== Tumor cell versus α-SMA-positive stromal regions in a human gastric cancer FFPE section [1-204 of 613] ==

Pan-cytokeratin-positive cancer cell regions and α-smooth muscle actin-positive stromal regions were laser-microdissected from one gastric cancer section stained by multiplex immunohistochemistry. Both were analysed by data-independent acquisition mass spectrometry. The α-SMA-positive regions are intended to capture cancer-associated fibroblasts, the activated fibroblasts of the tumor stroma.

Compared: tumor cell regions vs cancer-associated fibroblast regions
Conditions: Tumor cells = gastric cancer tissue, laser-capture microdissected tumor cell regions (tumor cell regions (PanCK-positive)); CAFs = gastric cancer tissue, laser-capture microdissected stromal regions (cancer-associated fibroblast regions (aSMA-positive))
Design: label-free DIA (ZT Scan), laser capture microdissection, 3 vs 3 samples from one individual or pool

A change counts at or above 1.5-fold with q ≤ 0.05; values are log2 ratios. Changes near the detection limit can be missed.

Of 1465 proteins tested, 243 were higher and 370 lower in “Tumor cells” than in “CAFs”.

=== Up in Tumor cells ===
Symbol,Log2 fold change,Replicates agreeing
KRT8,+5.9,3/3
KRT18,+4.5,3/3
AGR2,+4.4,3/3
S100P,+4.2,3/3
ASS1,+3.9,3/3
KRT19,+3.6,3/3
TMEM63A,+3.3,3/3
THEM6,+3.2,3/3
KRT7,+3.2,3/3
SCCPDH,+3.2,3/3
RDH10,+3.0,3/3
LGALS4,+2.9,3/3
MAL2,+2.8,3/3
TST,+2.8,3/3
ACAA1,+2.7,3/3
LACTB2,+2.7,3/3
HDHD3,+2.7,3/3
RCC1,+2.7,3/3
AKR1C3,+2.7,3/3
ANXA4,+2.6,3/3
ANXA3,+2.5,3/3
SLC25A1,+2.4,3/3
MYO1B,+2.3,3/3
TM9SF4,+2.2,3/3
HDGF,+2.2,3/3
SORD,+2.2,3/3
HSPD1,+2.1,3/3
AFG3L2,+2.1,3/3
NQO1,+2.0,3/3
ATP6V0A1,+2.0,3/3
MTCH2,+2.0,3/3
HSD17B4,+2.0,3/3
PSME3,+1.9,3/3
GSTK1,+1.9,3/3
MCCC2,+1.9,3/3
PAK1,+1.9,3/3
TCIRG1,+1.8,3/3
SQOR,+1.8,3/3
PTDSS1,+1.8,3/3
LRPPRC,+1.8,3/3
SYNGR2,+1.8,3/3
GPD2,+1.8,3/3
B4GALT1,+1.7,3/3
EZR,+1.7,3/3
ECHS1,+1.7,3/3
CYB5R1,+1.7,3/3
CAPN5,+1.7,3/3
MFSD10,+1.7,3/3
ALDH1A1,+1.7,3/3
COASY,+1.7,3/3
GFPT1,+1.6,3/3
CLTA,+1.6,3/3
MRPS23,+1.6,3/3
LRRC59,+1.6,3/3
SLC25A5,+1.6,3/3
AKR1B10,+1.6,3/3
HSPE1,+1.6,3/3
GOT2,+1.6,3/3
TUBA4A,+1.5,3/3
HTATIP2,+1.5,3/3
PCK2,+1.5,3/3
CYB5B,+1.5,3/3
SUB1,+1.5,3/3
ATAD3A,+1.5,3/3
PRDX3,+1.5,3/3
ALDH2,+1.5,3/3
NSF,+1.4,3/3
ATP6V0D1,+1.4,3/3
LAMP2,+1.4,3/3
SLIRP,+1.4,3/3
TMCO1,+1.4,3/3
CNDP2,+1.4,3/3
VDAC1,+1.4,3/3
HSPA9,+1.4,3/3

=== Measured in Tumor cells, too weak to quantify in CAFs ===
Symbol,Replicates detected
GOLM1,3/3
GPX2,3/3
PYCR1,3/3
NSUN2,3/3
SCIN,3/3
EHHADH,3/3
NCEH1,3/3
PEX11B,3/3

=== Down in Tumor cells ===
Gene,Log2 fold change,Replicates agreeing
MFAP2,-7.3,2/2
MFAP4,-6.6,3/3
CNN1,-6.6,3/3
TAGLN,-6.3,3/3
FBN1,-6.2,3/3
TPM1,-5.7,3/3
FBLN5,-5.5,3/3
COL6A2,-5.5,3/3
COL3A1,-5.4,3/3
COL6A1,-5.3,3/3
EMILIN1,-5.3,3/3
APCS,-5.2,3/3
EFEMP1,-5.2,3/3
COL6A3,-5.1,3/3
FLNA,-5.1,3/3
VTN,-4.9,3/3
PLA2G2A,-4.8,3/3
COL1A2,-4.7,3/3
COL1A1,-4.6,3/3
PGM5,-4.6,3/3
TGFBI,-4.6,2/2
LAMA5,-4.4,3/3
CALD1,-4.4,3/3
CLU,-4.4,3/3
PDLIM7,-4.3,3/3
SOD3,-4.2,3/3
CSRP1,-4.2,3/3
AOC3,-4.2,3/3
COL4A1,-4.1,3/3
LAMA4,-3.9,3/3
PALLD,-3.9,3/3
COL14A1,-3.8,3/3
LUM,-3.8,3/3
DPYSL3,-3.8,3/3
TPM2,-3.8,3/3
COL4A2,-3.8,3/3
HSPG2,-3.7,3/3
LLGL2,-3.7,2/2
AMBP,-3.7,3/3
LTBP2,-3.7,3/3
PRELP,-3.7,3/3
ANXA6,-3.7,3/3
LPP,-3.6,3/3
MFAP5,-3.6,2/2
MYH11,-3.6,3/3
LAMC1,-3.6,3/3
DES,-3.5,3/3
MYL9,-3.4,3/3
LTBP4,-3.4,2/2
PDLIM4,-3.4,3/3
FBLN1,-3.4,3/3
NID1,-3.4,3/3
COL18A1,-3.4,3/3
HBB,-3.3,3/3
VCL,-3.2,3/3
TGFB1I1,-3.2,2/2
PARVA,-3.2,3/3
HBA1,-3.2,3/3
MYADM,-3.1,3/3
ACTA2,-3.1,3/3
H1-2,-3.1,3/3
RSU1,-3.1,2/2
ADH5,-3.1,3/3
CAVIN1,-3.0,2/2
GPX3,-3.0,3/3
FBLN2,-3.0,3/3
ILK,-3.0,3/3
MYL6,-2.9,3/3
OGN,-2.8,2/2
PRG2,-2.8,3/3
F13A1,-2.8,3/3
TPSB2/TPSAB1,-2.8,3/3
FN1,-2.7,3/3
IGHG3,-2.7,3/3

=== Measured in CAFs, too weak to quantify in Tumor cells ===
Gene name,Replicates detected
OGT,3/3
ELN,3/3
SRPX,3/3
ITGA7,3/3
MYO1G,3/3
COL8A2,3/3
C1QB,3/3
HSPB6,3/3
CSRP2,3/3
DCN,3/3
HTRA1,3/3
MMP23B,3/3
CRMP1,3/3
TMT1A,3/3
COL5A1,3/3
MAP1B,3/3
DPT,3/3
FHL1,3/3
FMOD,3/3
LAMB1,3/3
GPC6,3/3
SGCD,3/3
IGLV3-25,3/3
PODN,3/3
SCRN1,3/3
SEPTIN1,3/3
HMGB2,3/3
SEC11C,3/3
GZMK,3/3
DAG1,3/3
CAVIN3,3/3
LTBP3,3/3
CHST14,3/3
PRG3,3/3
UTRN,3/3
CYGB,3/3
TNS2,3/3
HMCN1,3/3
MOXD1,3/3
STAB1,3/3
GLIPR2,3/3
SERPIND1,3/3
AKAP12,3/3
GIMAP1,3/3
SYNM,3/3
EVL,3/3
RTCA,3/3
SLC4A1,3/3

Higher in tumor regions are epithelial and gastrointestinal proteins, namely keratins 7, 8, 18 and 19, AGR2, galectin-4 and S100P, together with mitochondrial and peroxisomal enzymes. Higher in stroma are collagens, fibrillin-1, microfibril proteins and contractile proteins such as calponin-1, transgelin and caldesmon. Elastin, integrin α7 and HSPB6 are found only in stroma, which suggests smooth muscle and vessel walls contribute alongside fibroblasts.